Lipids in human serous cystadenoma pancreatic cyst fluid (lipidomics, positive mode) (rows 1–114 of 228)

Pancreatic serous cystadenomas, benign non-mucinous cysts, were resected and their fluid aspirated for LC-MS lipidomics in positive ion mode. This mode detects choline-containing lipids (sphingomyelin, phosphatidylcholine, lysophosphatidylcholine) as well as neutral lipids such as triglycerides and cholesteryl esters.

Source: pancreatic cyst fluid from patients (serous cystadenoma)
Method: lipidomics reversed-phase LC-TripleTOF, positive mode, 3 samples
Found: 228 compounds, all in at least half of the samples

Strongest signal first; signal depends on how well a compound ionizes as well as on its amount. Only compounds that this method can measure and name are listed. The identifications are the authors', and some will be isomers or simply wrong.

Rank	Name	Detected in
1	SM 34:1	3/3
2	SM 42:2	3/3
3	PC 36:3	3/3
4	SM 40:2	3/3
5	PC 34:1	3/3
6	SM 34:0	3/3
7	SM 42:1	3/3
8	TG 52:3	3/3
9	LPC 18:0	3/3
10	SM 40:1	3/3
11	PC 36:2	3/3
12	LPC 16:0	3/3
13	CE 18:2	3/3
14	SM 41:1	3/3
15	PC 36:5	3/3
16	TG 52:2	3/3
17	PC 32:0	3/3
18	TG 50:2	3/3
19	SM 33:1	3/3
20	SM 36:1	3/3
21	SM 38:2	3/3
22	TG 52:4	3/3
23	PC 34:2	3/3
24	PC 38:4	3/3
25	TG 52:1	3/3
26	PE P-38:4	3/3
27	TG 53:0	3/3
28	TG 50:0	3/3
29	SM 42:0	3/3
30	LPC 19:0	3/3
31	PC P-36:3	3/3
32	SM 41:2	3/3
33	CE 20:4	3/3
34	SM 42:4	3/3
35	PE 38:4	3/3
36	PE 36:4	3/3
37	TG 54:6	3/3
38	TG 52:5	3/3
39	LPC 18:1	3/3
40	TG 54:3	3/3
41	TG 50:1	3/3
42	SM 36:2	3/3
43	TG 54:5	3/3
44	TG 52:0	3/3
45	SM 43:1	3/3
46	TG 54:4	3/3
47	PC P-38:4	3/3
48	TG 50:3	3/3
49	SM 43:2	3/3
50	SM 39:1	3/3
51	PC 36:0	3/3
52	SM 34:2	3/3
53	SM 36:0	3/3
54	PE P-36:4	3/3
55	PC 36:1	3/3
56	SM 44:2	3/3
57	SM 37:1	3/3
58	SM 32:1	3/3
59	LPC 18:2	3/3
60	SM 38:1	3/3
61	LPE 18:0	3/3
62	PE P-38:5	3/3
63	CE 18:1	3/3
64	PC P-36:4	3/3
65	PE 36:0	3/3
66	SM 44:1	3/3
67	PE 36:1	3/3
68	PE 36:2	3/3
69	TG 54:2	3/3
70	PC P-32:0	3/3
71	SM 40:0	2/3
72	PC 32:1	3/3
73	TG 48:1	3/3
74	PC 36:4	3/3
75	SM 30:1	3/3
76	TG 48:2	3/3
77	TG 46:0	3/3
78	PC P-34:1	2/3
79	PE P-34:1	3/3
80	TG 56:5	3/3
81	LPE 17:0	3/3
82	DG 36:0	3/3
83	TG 50:4	3/3
84	PE P-36:2	3/3
85	PE P-38:3	3/3
86	CE 20:3	3/3
87	DG 34:1	3/3
88	SM 39:2	3/3
89	TG 48:0	3/3
90	PC 40:5	3/3
91	PS 36:1	3/3
92	PC 40:6	3/3
93	TG 46:1	3/3
94	CE 18:3	3/3
95	PC 38:6	3/3
96	TG 40:0	3/3
97	PE 34:2	3/3
98	PE P-38:6	3/3
99	LPC P-18:0	3/3
100	TG 56:7	3/3
101	DG 38:4	3/3
102	PE P-36:1	3/3
103	LPE 16:0	3/3
104	PE P-40:4	3/3
105	PC 40:9	3/3
106	TG 42:0	3/3
107	PC 42:9	3/3
108	PE 34:1	3/3
109	TG 51:1	3/3
110	PE P-40:5	3/3
111	TG 48:3	3/3
112	DG 36:2	3/3
113	LPE 20:4	2/3
114	PE P-40:6	3/3

Sphingomyelins, led by SM 34:1, are the most intense species, with phosphatidylcholines, lysophosphatidylcholines, triglycerides and cholesteryl esters also prominent. This mix resembles plasma lipoproteins, consistent with cyst fluid carrying a component derived from blood.